ITIH3 (Inter-alpha-trypsin inhibitor heavy chain H3), Felis catus [A0ABI8ADJ3]

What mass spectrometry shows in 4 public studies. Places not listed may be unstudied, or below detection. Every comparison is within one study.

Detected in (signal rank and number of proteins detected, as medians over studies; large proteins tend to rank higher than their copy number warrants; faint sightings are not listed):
- blood serum: #28 of 860 (2 studies, 24 to 31)
- renal medulla: #420 of 2400 (1 study)
- renal cortex: #1200 of 2600 (1 study)
- connective tissue: #1100 of 1800 (1 study)